## Rattus norvegicus 5-phosphohydroxy-L-lysine phospho-lyase (Phykpl) [A0A8J8XD81]

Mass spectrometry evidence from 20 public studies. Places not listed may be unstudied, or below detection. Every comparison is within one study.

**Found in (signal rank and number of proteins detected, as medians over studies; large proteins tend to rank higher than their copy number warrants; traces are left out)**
- cardiac fibroblasts  no. 1300 of 2800 (1 study)
- kidney  no. 2200 of 7300 (3 studies, 1700 to 3300)
- liver  no. 1500 of 3500 (7 studies, 670 to 2100)
- NR8383 cells  no. 2100 of 6000 (1 study)
- kidney tubules  no. 2400 of 5900 (1 study)
- spinal cord  no. 2900 of 6900 (2 studies, 1300 to 4500)
- heart left ventricle  no. 2400 of 3600 (2 studies, 2200 to 2500)
- heart  no. 2800 of 4600 (5 studies, 2000 to 3800)
- glomerulus  no. 3400 of 6200 (1 study)

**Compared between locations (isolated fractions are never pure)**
- cardiac fibroblasts vs cardiomyocytes — Rattus norvegicus — 13× higher (n=3)